# LYP1, Lysine-specific permease in Saccharomyces cerevisiae

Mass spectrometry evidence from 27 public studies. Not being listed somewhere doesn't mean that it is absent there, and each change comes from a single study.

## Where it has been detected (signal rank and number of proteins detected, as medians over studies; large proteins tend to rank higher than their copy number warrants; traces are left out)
- cultured cells  no. 1700 of 3800 (19 studies, middle half 1200 to 2100)

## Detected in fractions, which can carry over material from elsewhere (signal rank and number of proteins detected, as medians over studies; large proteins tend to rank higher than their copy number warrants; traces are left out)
- cultured cells, ER membranes, Rtn1 immunoisolation  no. 170 of 2300 (1 study)
- cultured cells, ER membranes, Elo3 immunoisolation  no. 170 of 2100 (1 study)
- cultured cells, 12,000 g pellet  no. 520 of 3600 (1 study)
- cultured cells, 24,000 g pellet  no. 580 of 3400 (1 study)
- cultured cells, carbonate-washed membranes  no. 610 of 2900 (1 study)
- cultured cells, 6,000 g pellet  no. 810 of 4000 (1 study)
- cultured cells, 1,000 g pellet  no. 1100 of 3900 (1 study)

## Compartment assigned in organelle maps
- plasma membrane  yeast cells

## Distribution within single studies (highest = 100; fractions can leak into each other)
- fractions of cultured cells: ER membranes, Rtn1 immunoisolation 100, carbonate-washed membranes 70, crude membranes 33, whole 13
- fractions of cultured cells: 12,000 g pellet 100, 24,000 g pellet 83, 6,000 g pellet 75, 1,000 g pellet 55, down to 78,000 g pellet 18

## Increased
- 30 min recovery vs YPE growth, wild type — Saccharomyces cerevisiae cells — 1.8× (n=3)
- 2 h recovery vs YPE growth, wild type — Saccharomyces cerevisiae cells — 2.9× (n=3)
- antimycin A vs no antimycin A, 20 h glucose starvation — haploid Saccharomyces cerevisiae cells grown in SCD medium — 2.2× (n=4)

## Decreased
- tunicamycin (4 h) vs untreated — wild-type Saccharomyces cerevisiae cells grown in SCD medium — 2.6× (n=4)
- tunicamycin (4 h) vs untreated, in rpn4 deletion cells — wild-type Saccharomyces cerevisiae cells grown in SCD medium — 2.2× (n=4)
- nitrogen limitation (C/N 30) vs carbon limitation — Saccharomyces cerevisiae chemostat cultures at dilution rate 0.2 per hour — 2.7× (n=2)
- nitrogen limitation (C/N 50) vs carbon limitation — Saccharomyces cerevisiae chemostat cultures at dilution rate 0.2 per hour — 3.6× (n=2)
- nitrogen limitation (C/N 115) vs carbon limitation — Saccharomyces cerevisiae chemostat cultures at dilution rate 0.2 per hour — 3.8× (n=2)
- Zeocin vs untreated, in wild-type cells — chromatin fraction of alpha-factor G1-arrested Saccharomyces cerevisiae cells — 2.5× (n=3)
- Zeocin vs untreated, in arp8 deletion cells — whole-cell extract of alpha-factor G1-arrested Saccharomyces cerevisiae cells — 1.6× (n=3)
- 42 °C for 60 min vs 25 °C, Hsf1-depleted Msn2/4-deleted cells — Saccharomyces cerevisiae cells — 2.1× (n=3)
- 37 °C for 60 min vs 25 °C, Hsf1-depleted Msn2/4-deleted cells — Saccharomyces cerevisiae cells — 3.5× (n=3)
- 2 h glycerol at 37°C vs glucose, wild type — Saccharomyces cerevisiae BY4741 cells — 2.7× (n=4)
- 2 ug/ml tunicamycin (3 h) vs untreated — whole-cell homogenate of Saccharomyces cerevisiae (strain SSY122) cells grown in SCD medium — 3.9× (n=3)
- glucose starvation in SC medium for 20 h vs exponential growth in glucose medium — haploid Saccharomyces cerevisiae cells grown in SCD medium — 2.2× (n=4)
- prior heat shock vs no heat shock, 1 h glucose starvation — haploid Saccharomyces cerevisiae cells grown in SCD medium — 2× (n=4)
- prior heat shock vs no heat shock, 1 h glucose starvation with antimycin A — haploid Saccharomyces cerevisiae cells grown in SCD medium — 2.5× (n=4)
- prior heat shock vs no heat shock, 20 h glucose starvation with antimycin A — haploid Saccharomyces cerevisiae cells grown in SCD medium — 2.3× (n=4)

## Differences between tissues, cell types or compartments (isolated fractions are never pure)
- Elo3-isolated ER membranes vs whole cell lysate — Saccharomyces cerevisiae cells expressing Elo3 bait grown in SCD complete medium — 15× higher (n=3)
- Rtn1-isolated ER membranes vs whole cell lysate — Saccharomyces cerevisiae cells expressing Rtn1 bait grown in SCD complete medium — 14× higher (n=3)

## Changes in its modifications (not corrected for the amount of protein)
- S24 phosphorylation (P32487): rapamycin for 1 h vs untreated, in npr1 deletion cells — Saccharomyces cerevisiae cells grown in synthetic dextrose complete medium — 1.6× higher (n=3)
- S24 phosphorylation (P32487): nitrogen starvation vs exponential growth, wild type — Saccharomyces cerevisiae wild-type cells grown in synthetic dextrose complete medium — 1.5× lower (n=6)
- S24 phosphorylation (P32487): starvation vs exponential growth — Saccharomyces cerevisiae BY4741 cells — quantified only in Exponential (n=2)
- S5 phosphorylation (P32487): heat shock vs exponential growth, both untreated — Saccharomyces cerevisiae cells grown in SD medium — 2.7× lower (n=3)
- S5 phosphorylation (P32487): nitrogen starvation vs exponential growth, wild type — Saccharomyces cerevisiae wild-type cells grown in synthetic dextrose complete medium — 1.9× lower (n=6)
- S50 phosphorylation (P32487): starvation vs exponential growth — Saccharomyces cerevisiae BY4741 cells — quantified only in Exponential (n=2)
- S64 phosphorylation (P32487): nitrogen starvation vs exponential growth, wild type — Saccharomyces cerevisiae wild-type cells grown in synthetic dextrose complete medium — 1.8× lower (n=6)
- S64 phosphorylation (P32487): starvation vs exponential growth — Saccharomyces cerevisiae BY4741 cells — 7.3× lower (n=2)
- S75 phosphorylation (P32487): rapamycin for 1 h vs untreated, in npr1 deletion cells — Saccharomyces cerevisiae cells grown in synthetic dextrose complete medium — 1.6× higher (n=3)
- S75 phosphorylation (P32487): starvation vs exponential growth — Saccharomyces cerevisiae BY4741 cells — 13× lower (n=2)
- S79 phosphorylation (P32487): starvation vs exponential growth — Saccharomyces cerevisiae BY4741 cells — 9.8× lower (n=2)
- S87 phosphorylation (P32487): starvation vs exponential growth — Saccharomyces cerevisiae BY4741 cells — 14× lower (n=2)
- S87 and/or T90 phosphorylation (P32487): 8 days of starvation vs exponential growth, both untreated — Saccharomyces cerevisiae cells grown in SD medium — 11× lower (n=3)
- T90 phosphorylation (P32487): nitrogen starvation vs exponential growth, wild type — Saccharomyces cerevisiae wild-type cells grown in synthetic dextrose complete medium — 3.3× lower (n=6)
- T90 phosphorylation (P32487): starvation vs exponential growth — Saccharomyces cerevisiae BY4741 cells — 15× lower (n=2)